**TG 14:0_15:0_18:1**

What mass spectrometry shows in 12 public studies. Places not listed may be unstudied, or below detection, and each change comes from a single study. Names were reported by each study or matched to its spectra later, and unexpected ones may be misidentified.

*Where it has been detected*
* blood plasma (Homo sapiens): 3 studies
* 17CM98 cells (Canis lupus familiaris): 1 study
* Abram cells (Canis lupus familiaris): 1 study
* Angus cells (Canis lupus familiaris): 1 study
* Bliley cells (Canis lupus familiaris): 1 study
* C2 cells (Canis lupus familiaris): 1 study
* CML10C2 cells (Canis lupus familiaris): 1 study
* CML6M cells (Canis lupus familiaris): 1 study
* CMT12 cells (Canis lupus familiaris): 1 study
* CMT27 cells (Canis lupus familiaris): 1 study
* CTAC cells (Canis lupus familiaris): 1 study
* Cindy-HSA cells (Canis lupus familiaris): 1 study
* D17 cells (Canis lupus familiaris): 1 study
* DH82 cells (Canis lupus familiaris): 1 study
* Den-HSA cells (Canis lupus familiaris): 1 study
* Gracie cells (Canis lupus familiaris): 1 study
* HMPOS cells (Canis lupus familiaris): 1 study
* Jones cells (Canis lupus familiaris): 1 study
* Kinsey cells (Canis lupus familiaris): 1 study
* McKinley cells (Canis lupus familiaris): 1 study
* Moresco cells (Canis lupus familiaris): 1 study
* Nike cells (Canis lupus familiaris): 1 study
* OS24 cells (Canis lupus familiaris): 1 study
* OSA8 cells (Canis lupus familiaris): 1 study
* PARKS cells (Canis lupus familiaris): 1 study
* SB cells (Canis lupus familiaris): 1 study
* STSA-1 cells (Canis lupus familiaris): 1 study
* Tyler1 cells (Canis lupus familiaris): 1 study
* Tyler2 cells (Canis lupus familiaris): 1 study
* Yamane cells (Canis lupus familiaris): 1 study
* head (Drosophila melanogaster): 1 study
* whole body (Haemonchus contortus): 1 study
* HEK293 cells (Homo sapiens): 1 study
* blood serum (Homo sapiens): 1 study
* blood (Homo sapiens): 1 study
* Hep3B cells (Homo sapiens): 1 study
* white adipose tissue (Homo sapiens): 1 study
* adrenal gland (Mus musculus): 1 study
* kidney (Mus musculus): 1 study

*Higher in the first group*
* blood plasma of B16F10 melanoma-bearing C57BL/6 mice; low vs high oleic acid diet, both with vehicle: 4.9-fold (n=6)
* blood plasma of adult human donors; diabetic kidney disease vs healthy control: 1.5-fold (n=15)
* pre-diagnostic fasting blood serum from adults in a cancer prevention cohort; later liver cancer cases vs matched controls: 1.7-fold (n=219)